Arabidopsis thaliana UPF0481 protein At3g47200 (At3g47200) [Q9SD53]

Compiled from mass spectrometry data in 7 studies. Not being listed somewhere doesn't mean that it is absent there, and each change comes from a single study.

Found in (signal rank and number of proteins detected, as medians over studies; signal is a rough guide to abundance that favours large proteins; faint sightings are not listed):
- root  #3200 of 7100 (4 studies, 1800 to 4500)

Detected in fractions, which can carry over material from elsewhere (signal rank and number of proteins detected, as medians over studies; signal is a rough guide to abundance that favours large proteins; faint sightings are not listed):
- root, plasma membrane  #1100 of 4800 (1 study)

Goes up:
- 8-day-old dark-grown seedlings of Arabidopsis thaliana; lon1-1 mutant vs wild type Col-0: 1.6x (n=3)
- Arabidopsis thaliana Col-0 plants; nitrogen starvation vs control with nitrogen: 4x (n=4)